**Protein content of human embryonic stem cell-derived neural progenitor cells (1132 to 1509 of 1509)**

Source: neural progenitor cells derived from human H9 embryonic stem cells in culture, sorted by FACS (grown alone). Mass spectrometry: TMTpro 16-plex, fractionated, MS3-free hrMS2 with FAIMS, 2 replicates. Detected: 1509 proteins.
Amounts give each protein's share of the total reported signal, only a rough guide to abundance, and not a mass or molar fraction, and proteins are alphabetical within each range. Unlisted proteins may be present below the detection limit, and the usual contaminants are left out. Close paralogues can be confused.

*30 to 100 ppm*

| gene | protein |
| --- | --- |
| ABCE1 | ATP-binding cassette sub-family E member 1 |
| ACAA2 | 3-ketoacyl-CoA thiolase, mitochondrial |
| ACACA | Acetyl-CoA carboxylase 1 |
| ACADM | Medium-chain specific acyl-CoA dehydrogenase, mitochondrial |
| ACAT1 | Acetyl-CoA acetyltransferase, mitochondrial |
| ADGRE5 | Adhesion G protein-coupled receptor E5 |
| ADNP | Activity-dependent neuroprotector homeobox protein |
| ADSL | Adenylosuccinate lyase |
| AHSA1 | Activator of 90 kDa heat shock protein ATPase homolog 1 |
| AIFM1 | Apoptosis-inducing factor 1, mitochondrial |
| AIP | AH receptor-interacting protein |
| AKR1C2 | Aldo-keto reductase family 1 member C2 |
| ALDH1B1 | Aldehyde dehydrogenase X, mitochondrial |
| ALDH2 | Aldehyde dehydrogenase, mitochondrial |
| ALDH4A1 | Delta-1-pyrroline-5-carboxylate dehydrogenase, mitochondrial |
| ALDH9A1 | 4-trimethylaminobutyraldehyde dehydrogenase |
| ALDOC | Fructose-bisphosphate aldolase C |
| ANKFY1 | Rabankyrin-5 |
| AP1B1 | AP-1 complex subunit beta-1 |
| AP1G1 | AP-1 complex subunit gamma-1 |
| AP3S1 | AP-3 complex subunit sigma-1 |
| ARCN1 | Coatomer subunit delta |
| ARHGAP1 | Rho GTPase-activating protein 1 |
| ARHGEF7 | Rho guanine nucleotide exchange factor 7 |
| ARPC5 | Actin-related protein 2/3 complex subunit 5 |
| ARPP19 | cAMP-regulated phosphoprotein 19 |
| ATP1A3 | Sodium/potassium-transporting ATPase subunit alpha-3 |
| ATP2A2 | Sarcoplasmic/endoplasmic reticulum calcium ATPase 2 |
| ATP5F1C | ATP synthase F(1) complex subunit gamma, mitochondrial |
| ATP6V1H | V-type proton ATPase subunit H |
| BCAS2 | Pre-mRNA-splicing factor SPF27 |
| BCL2L1 | Bcl-2-like protein 1 |
| BDH2 | Dehydrogenase/reductase SDR family member 6 |
| BID | BH3-interacting domain death agonist |
| BIN1 | Myc box-dependent-interacting protein 1 |
| BTF3L4 | Transcription factor BTF3 homolog 4 |
| BZW2 | eIF5-mimic protein 1 |
| C4B | Complement C4-B |
| CA2 | Carbonic anhydrase 2 |
| CAT | Catalase |
| CAVIN1 | Caveolae-associated protein 1 |
| CAVIN2 | Caveolae-associated protein 2 |
| CHMP4B | Charged multivesicular body protein 4b |
| CKMT1A | Creatine kinase U-type, mitochondrial |
| CNP | 2',3'-cyclic-nucleotide 3'-phosphodiesterase |
| CNPY2 | Protein canopy homolog 2 |
| COPE | Coatomer subunit epsilon |
| COPS8 | COP9 signalosome complex subunit 8 |
| CORO1A | Coronin-1A |
| COX5B | Cytochrome c oxidase subunit 5B, mitochondrial |
| CPD | Carboxypeptidase D |
| CPSF7 | Cleavage and polyadenylation specificity factor subunit 7 |
| CRIP2 | Cysteine-rich protein 2 |
| CROCC | Rootletin |
| CSNK1A1 | Casein kinase I isoform alpha |
| CSTB | Cystatin-B |
| CSTF3 | Cleavage stimulation factor subunit 3 |
| CTPS1 | CTP synthase 1 |
| CTPS2 | CTP synthase 2 |
| DCPS | m7GpppX diphosphatase |
| DCTPP1 | dCTP pyrophosphatase 1 |
| DDI2 | Protein DDI1 homolog 2 |
| DDT | D-dopachrome decarboxylase |
| DDX46 | Probable ATP-dependent RNA helicase DDX46 |
| DKC1 | H/ACA ribonucleoprotein complex subunit DKC1 |
| DLAT | Dihydrolipoyllysine-residue acetyltransferase component of pyruvate dehydrogenase complex, mitochondrial |
| DNPH1 | 5-hydroxymethyl-dUMP N-hydrolase |
| DOCK7 | Dedicator of cytokinesis protein 7 |
| DPP7 | Dipeptidyl peptidase 2 |
| DRG2 | Developmentally-regulated GTP-binding protein 2 |
| DTYMK | Thymidylate kinase |
| DYNLRB1 | Dynein light chain roadblock-type 1 |
| EEA1 | Early endosome antigen 1 |
| EHD1 | EH domain-containing protein 1 |
| EIF2AK2 | Interferon-induced, double-stranded RNA-activated protein kinase |
| EIF3L | Eukaryotic translation initiation factor 3 subunit L |
| EIF4E2 | Eukaryotic translation initiation factor 4E type 2 |
| EPB41 | Protein 4.1 |
| EPN1 | Epsin-1 |
| FAM98B | Protein FAM98B |
| FAU | Ubiquitin-like FUBI-ribosomal protein eS30 fusion protein |
| FERMT2 | Fermitin family homolog 2 |
| FKBP10 | Peptidyl-prolyl cis-trans isomerase FKBP10 |
| FNBP1L | Formin-binding protein 1-like |
| FUCA1 | Tissue alpha-L-fucosidase |
| FXR1 | RNA-binding protein FXR1 |
| GALK1 | Galactokinase |
| GEMIN5 | Gem-associated protein 5 |
| GET3 | ATPase GET3 |
| GFPT1 | Glutamine--fructose-6-phosphate aminotransferase [isomerizing] 1 |
| GFUS | GDP-L-fucose synthase |
| GGH | Gamma-glutamyl hydrolase |
| GLRX | Glutaredoxin-1 |
| GMFB | Glia maturation factor beta |
| GMPPB | Mannose-1-phosphate guanylyltransferase catalytic subunit beta |
| GNG2 | Guanine nucleotide-binding protein G(I)/G(S)/G(O) subunit gamma-2 |
| GORASP2 | Golgi reassembly-stacking protein 2 |
| GRB2 | Growth factor receptor-bound protein 2 |
| GRSF1 | G-rich sequence factor 1 |
| GSS | Glutathione synthetase |
| GSTK1 | Glutathione S-transferase kappa 1 |
| HADHB | Trifunctional enzyme subunit beta, mitochondrial |
| HDGFL2 | Hepatoma-derived growth factor-related protein 2 |
| HINT2 | Adenosine 5'-monophosphoramidase HINT2 |
| HSBP1 | Heat shock factor-binding protein 1 |
| HSDL2 | Hydroxysteroid dehydrogenase-like protein 2 |
| HSPA13 | Heat shock 70 kDa protein 13 |
| IARS2 | Isoleucine--tRNA ligase, mitochondrial |
| ICAM1 | Intercellular adhesion molecule 1 |
| IGFBP2 | Insulin-like growth factor-binding protein 2 |
| ILK | Scaffold protein ILK |
| IMPA1 | Inositol monophosphatase 1 |
| IRGQ | Immunity-related GTPase family Q protein |
| IVNS1ABP | Influenza virus NS1A-binding protein |
| KIF1B | Kinesin-like protein KIF1B |
| KIF5C | Kinesin heavy chain isoform 5C |
| KPNA1 | Importin subunit alpha-5 |
| LAMP1 | Lysosome-associated membrane glycoprotein 1 |
| LAMTOR5 | Ragulator complex protein LAMTOR5 |
| LIMA1 | LIM domain and actin-binding protein 1 |
| LNPEP | Leucyl-cystinyl aminopeptidase |
| LSM5 | U6 snRNA-associated Sm-like protein LSm5 |
| LSS | Lanosterol synthase |
| LUC7L3 | Luc7-like protein 3 |
| LYPLA1 | Acyl-protein thioesterase 1 |
| MAGED2 | Melanoma-associated antigen D2 |
| MAPK3 | Mitogen-activated protein kinase 3 |
| MAPKAPK2 | MAP kinase-activated protein kinase 2 |
| MCCC2 | Methylcrotonoyl-CoA carboxylase beta chain, mitochondrial |
| MCM5 | DNA replication licensing factor MCM5 |
| MCTS1 | Malignant T-cell-amplified sequence 1 |
| MMUT | Methylmalonyl-CoA mutase, mitochondrial |
| MPRIP | Myosin phosphatase Rho-interacting protein |
| MRPS23 | Small ribosomal subunit protein mS23 |
| MRPS27 | Small ribosomal subunit protein mS27 |
| MTREX | Exosome RNA helicase MTR4 |
| MUC5B | Mucin-5B |
| MYO18A | Unconventional myosin-XVIIIa |
| MYO1B | Unconventional myosin-Ib |
| MYO5A | Unconventional myosin-Va |
| MYO6 | Unconventional myosin-VI |
| NCAPD2 | Condensin complex subunit 1 |
| NCAPH2 | Condensin-2 complex subunit H2 |
| NCK2 | Cytoplasmic protein NCK2 |
| NCKAP1 | Nck-associated protein 1 |
| NDUFA9 | NADH dehydrogenase [ubiquinone] 1 alpha subcomplex subunit 9, mitochondrial |
| NELFA | Negative elongation factor A |
| NELFCD | Negative elongation factor C/D |
| NGLY1 | Peptide-N(4)-(N-acetyl-beta-glucosaminyl)asparagine amidase |
| NNMT | Nicotinamide N-methyltransferase |
| NOVA2 | RNA-binding protein Nova-2 |
| NRBP1 | Nuclear receptor-binding protein |
| NSDHL | Sterol-4-alpha-carboxylate 3-dehydrogenase, decarboxylating |
| NT5DC2 | 5'-nucleotidase domain-containing protein 2 |
| NUCKS1 | Nuclear ubiquitous casein and cyclin-dependent kinase substrate 1 |
| NUDT16 | U8 snoRNA-decapping enzyme |
| NUDT2 | Bis(5'-nucleosyl)-tetraphosphatase [asymmetrical] |
| NUP107 | Nuclear pore complex protein Nup107 |
| NUP133 | Nuclear pore complex protein Nup133 |
| NUP214 | Nuclear pore complex protein Nup214 |
| NXN | Nucleoredoxin |
| OAT | Ornithine aminotransferase, mitochondrial |
| OPA1 | Dynamin-like GTPase OPA1, mitochondrial |
| OSTF1 | Osteoclast-stimulating factor 1 |
| OTUD4 | OTU domain-containing protein 4 |
| P3H1 | Prolyl 3-hydroxylase 1 |
| P4HA1 | Prolyl 4-hydroxylase subunit alpha-1 |
| PANK4 | 4'-phosphopantetheine phosphatase |
| PAPOLA | Poly(A) polymerase alpha |
| PAPSS1 | Bifunctional 3'-phosphoadenosine 5'-phosphosulfate synthase 1 |
| PARVA | Alpha-parvin |
| PBK | Lymphokine-activated killer T-cell-originated protein kinase |
| PC | Pyruvate carboxylase, mitochondrial |
| PCF11 | Pre-mRNA cleavage complex 2 protein Pcf11 |
| PEG10 | Retrotransposon-derived protein PEG10 |
| PES1 | Pescadillo homolog |
| PEX19 | Peroxisomal biogenesis factor 19 |
| PGM3 | Phosphoacetylglucosamine mutase |
| PGRMC1 | Membrane-associated progesterone receptor component 1 |
| PHF6 | PHD finger protein 6 |
| PIP4K2C | Phosphatidylinositol 5-phosphate 4-kinase type-2 gamma |
| PIR | Pirin |
| PITHD1 | PITH domain-containing protein 1 |
| PML | Protein PML |
| PMPCA | Mitochondrial-processing peptidase subunit alpha |
| POLR2I | DNA-directed RNA polymerase II subunit RPB9 |
| PPIH | Peptidyl-prolyl cis-trans isomerase H |
| PPP1CB | Serine/threonine-protein phosphatase PP1-beta catalytic subunit |
| PPP2R2A | Serine/threonine-protein phosphatase 2A 55 kDa regulatory subunit B alpha isoform |
| PPP2R5E | Serine/threonine-protein phosphatase 2A 56 kDa regulatory subunit epsilon isoform |
| PPP4R3B | Serine/threonine-protein phosphatase 4 regulatory subunit 3B |
| PRKACB | cAMP-dependent protein kinase catalytic subunit beta |
| PRKAR2A | cAMP-dependent protein kinase type II-alpha regulatory subunit |
| PRMT8 | Protein arginine N-methyltransferase 8 |
| PRP4K | Serine/threonine-protein kinase PRP4 homolog |
| PSMD5 | 26S proteasome non-ATPase regulatory subunit 5 |
| PSME3IP1 | PSME3-interacting protein |
| PTCD3 | Small ribosomal subunit protein mS39 |
| PTK2 | Focal adhesion kinase 1 |
| PTTG1IP | Pituitary tumor-transforming gene 1 protein-interacting protein |
| PWP1 | Periodic tryptophan protein 1 homolog |
| RAB10 | Ras-related protein Rab-10 |
| RAB11B | Ras-related protein Rab-11B |
| RAB5C | Ras-related protein Rab-5C |
| RABEP1 | Rab GTPase-binding effector protein 1 |
| RALY | RNA-binding protein Raly |
| RAP1A | Ras-related protein Rap-1A |
| RAVER1 | Ribonucleoprotein PTB-binding 1 |
| RBM10 | RNA-binding protein 10 |
| RBM12B | RNA-binding protein 12B |
| RBM4B | RNA-binding protein 4B |
| RBM6 | RNA-binding protein 6 |
| RCOR3 | REST corepressor 3 |
| RELA | RELA protein |
| RHOC | Rho-related GTP-binding protein RhoC |
| RIF1 | Telomere-associated protein RIF1 |
| RMDN1 | Regulator of microtubule dynamics protein 1 |
| RPL10 | Large ribosomal subunit protein uL16 |
| RPL13A | Large ribosomal subunit protein uL13 |
| RPL21 | Large ribosomal subunit protein eL21 |
| RPL27 | Large ribosomal subunit protein eL27 |
| RPL28 | Large ribosomal subunit protein eL28 |
| RPL30 | Large ribosomal subunit protein eL30 |
| RPL34 | Large ribosomal subunit protein eL34 |
| RPL8 | Large ribosomal subunit protein uL2 |
| RPN1 | Dolichyl-diphosphooligosaccharide--protein glycosyltransferase subunit 1 |
| RPS14 | Small ribosomal subunit protein uS11 |
| RPS18 | Small ribosomal subunit protein uS13 |
| RPS23 | Small ribosomal subunit protein uS12 |
| RRM2 | Ribonucleoside-diphosphate reductase subunit M2 |
| RSF1 | Remodeling and spacing factor 1 |
| RTN4 | Reticulon-4 |
| SARM1 | NAD(+) hydrolase SARM1 |
| SCAF4 | SR-related and CTD-associated factor 4 |
| SCRIB | Protein scribble homolog |
| SDHB | Succinate dehydrogenase [ubiquinone] iron-sulfur subunit, mitochondrial |
| SEPTIN10 | Septin-10 |
| SERBP1 | SERPINE1 mRNA-binding protein 1 |
| SERPINB5 | Serpin B5 |
| SERPINB6 | Serpin B6 |
| SF3A2 | Splicing factor 3A subunit 2 |
| SF3B4 | Splicing factor 3B subunit 4 |
| SH3BGRL3 | SH3 domain-binding glutamic acid-rich-like protein 3 |
| SLC25A6 | ADP/ATP translocase 3 |
| SLC3A2 | Amino acid transporter heavy chain SLC3A2 |
| SMARCAD1 | SWI/SNF-related matrix-associated actin-dependent regulator of chromatin subfamily A containing DEAD/H box 1 |
| SNRNP27 | U4/U6.U5 small nuclear ribonucleoprotein 27 kDa protein |
| SNRPA1 | U2 small nuclear ribonucleoprotein A' |
| SNX9 | Sorting nexin-9 |
| SPC25 | Kinetochore protein Spc25 |
| SQSTM1 | Sequestosome-1 |
| STAG2 | Cohesin subunit SA-2 |
| STAT3 | Signal transducer and activator of transcription 3 |
| STRN4 | Striatin-4 |
| STUB1 | E3 ubiquitin-protein ligase CHIP |
| STX7 | Syntaxin-7 |
| SUCLA2 | Succinate--CoA ligase [ADP-forming] subunit beta, mitochondrial |
| SUGP2 | SURP and G-patch domain-containing protein 2 |
| SUZ12 | Polycomb protein SUZ12 |
| TBCD | Tubulin-specific chaperone D |
| TERF2IP | Telomeric repeat-binding factor 2-interacting protein 1 |
| TIMM44 | Mitochondrial import inner membrane translocase subunit TIM44 |
| TLE1 | Transducin-like enhancer protein 1 |
| TNKS1BP1 | 182 kDa tankyrase-1-binding protein |
| TRIM24 | Transcription intermediary factor 1-alpha |
| TSNAX | Translin-associated protein X |
| TTC1 | Tetratricopeptide repeat protein 1 |
| TUBG1 | Tubulin gamma-1 chain |
| TXLNG | Gamma-taxilin |
| TXNRD1 | Thioredoxin reductase 1, cytoplasmic |
| UBE2O | (E3-independent) E2 ubiquitin-conjugating enzyme |
| UBE2V2 | Ubiquitin-conjugating enzyme E2 variant 2 |
| UBR7 | Putative E3 ubiquitin-protein ligase UBR7 |
| UBTF | Nucleolar transcription factor 1 |
| UFM1 | Ubiquitin-fold modifier 1 |
| UGGT1 | UDP-glucose:glycoprotein glucosyltransferase 1 |
| UNC45A | Protein unc-45 homolog A |
| UQCRC2 | Cytochrome b-c1 complex subunit 2, mitochondrial |
| USP47 | Ubiquitin carboxyl-terminal hydrolase 47 |
| UTRN | Utrophin |
| VDAC2 | Non-selective voltage-gated ion channel VDAC2 |
| VDAC3 | Non-selective voltage-gated ion channel VDAC3 |
| VPS26A | Vacuolar protein sorting-associated protein 26A |
| VTA1 | Vacuolar protein sorting-associated protein VTA1 homolog |
| WASHC2A | WASH complex subunit 2A |
| WDR82 | WD repeat-containing protein 82 |
| WNK1 | Serine/threonine-protein kinase WNK1 |
| XRN2 | 5'-3' exoribonuclease 2 |
| ZC3H15 | Zinc finger CCCH domain-containing protein 15 |
| ZFR | Zinc finger RNA-binding protein |
| ZMYM3 | Zinc finger MYM-type protein 3 |
| ZNF428 | Zinc finger protein 428 |

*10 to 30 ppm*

| gene name | description |
| --- | --- |
| ABCF1 | ATP-binding cassette sub-family F member 1 |
| ADGRF5 | Adhesion G protein-coupled receptor F5 |
| ADIRF | Adipogenesis regulatory factor |
| AKAP8L | A-kinase anchor protein 8-like |
| ANXA7 | Annexin A7 |
| ARL1 | ADP-ribosylation factor-like protein 1 |
| ARMC6 | Armadillo repeat-containing protein 6 |
| ARMCX3 | Armadillo repeat-containing X-linked protein 3 |
| ARPC1B | Actin-related protein 2/3 complex subunit 1B |
| ARPC3 | Actin-related protein 2/3 complex subunit 3 |
| ATF7IP | Activating transcription factor 7-interacting protein 1 |
| ATP6V0D1 | V-type proton ATPase subunit d 1 |
| BLVRB | Flavin reductase (NADPH) |
| BSG | Basigin |
| CALB2 | Calretinin |
| CCDC134 | Coiled-coil domain-containing protein 134 |
| CD2AP | CD2-associated protein |
| CDK9 | Cyclin-dependent kinase 9 |
| COLGALT1 | Procollagen galactosyltransferase 1 |
| COMT | Catechol O-methyltransferase |
| CPOX | Oxygen-dependent coproporphyrinogen-III oxidase, mitochondrial |
| CUTA | Protein CutA |
| DERA | Deoxyribose-phosphate aldolase |
| DNAJC9 | DnaJ homolog subfamily C member 9 |
| DYNC1LI2 | Cytoplasmic dynein 1 light intermediate chain 2 |
| EFHD2 | EF-hand domain-containing protein D2 |
| EFL1 | Elongation factor-like GTPase 1 |
| EHMT2 | Histone-lysine N-methyltransferase EHMT2 |
| ELOC | Elongin-C |
| EMG1 | Ribosomal RNA small subunit methyltransferase NEP1 |
| FLOT1 | Flotillin-1 |
| FTH1 | Ferritin heavy chain |
| GAA | Lysosomal alpha-glucosidase |
| GLB1 | Beta-galactosidase |
| GLRX5 | Glutaredoxin-related protein 5, mitochondrial |
| GMDS | GDP-mannose 4,6 dehydratase |
| GOLGB1 | Golgin subfamily B member 1 |
| GPD2 | Glycerol-3-phosphate dehydrogenase, mitochondrial |
| HDDC2 | 5'-deoxynucleotidase HDDC2 |
| HK2 | Hexokinase-2 |
| HOMER3 | Homer protein homolog 3 |
| IFI16 | Gamma-interferon-inducible protein 16 |
| LANCL1 | Glutathione S-transferase LANCL1 |
| MRPL49 | Large ribosomal subunit protein mL49 |
| MYCBP | c-Myc-binding protein |
| NAGLU | Alpha-N-acetylglucosaminidase |
| NAT10 | RNA cytidine acetyltransferase |
| NCAM1 | Neural cell adhesion molecule 1 |
| NDRG1 | Protein NDRG1 |
| NIT2 | Omega-amidase NIT2 |
| NPC2 | NPC intracellular cholesterol transporter 2 |
| NUP160 | Nuclear pore complex protein Nup160 |
| NUP205 | Nuclear pore complex protein Nup205 |
| PMVK | Phosphomevalonate kinase |
| PPFIBP1 | Liprin-beta-1 |
| PPP2R1B | Serine/threonine-protein phosphatase 2A 65 kDa regulatory subunit A beta isoform |
| PREB | Guanine nucleotide-exchange factor SEC12 |
| RIC8A | Chaperone Ric-8A |
| RNPS1 | RNA-binding protein with serine-rich domain 1 |
| RPL24 | Large ribosomal subunit protein eL24 |
| RPN2 | Dolichyl-diphosphooligosaccharide--protein glycosyltransferase subunit 2 |
| RPS15 | Small ribosomal subunit protein uS19 |
| RPS26 | Small ribosomal subunit protein eS26 |
| S100A16 | Protein S100-A16 |
| S100P | Protein S100-P |
| SDF2 | Stromal cell-derived factor 2 |
| SDF4 | 45 kDa calcium-binding protein |
| SLC9A6 | Sodium/hydrogen exchanger 6 |
| SMC2 | Structural maintenance of chromosomes protein 2 |
| SNAP29 | Synaptosomal-associated protein 29 |
| SOAT1 | Sterol O-acyltransferase 1 |
| THUMPD1 | THUMP domain-containing protein 1 |
| TIGAR | Fructose-2,6-bisphosphatase TIGAR |
| TJP1 | Tight junction protein 1 |
| UBAP2L | Ubiquitin-associated protein 2-like |
| UHRF1 | E3 ubiquitin-protein ligase UHRF1 |
| UROD | Uroporphyrinogen decarboxylase |
| USP10 | Ubiquitin carboxyl-terminal hydrolase 10 |
| VPS25 | Vacuolar protein-sorting-associated protein 25 |
| WDR4 | tRNA (guanine-N(7)-)-methyltransferase non-catalytic subunit WDR4 |
| ZCCHC8 | Zinc finger CCHC domain-containing protein 8 |
| ZNF777 | Zinc finger protein 777 |
| ZNRD2 | Protein ZNRD2 |

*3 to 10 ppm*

| symbol | description |
| --- | --- |
| CDC40 | Pre-mRNA-processing factor 17 |
| PTRHD1 | Putative peptidyl-tRNA hydrolase PTRHD1 |
| TES | Testin |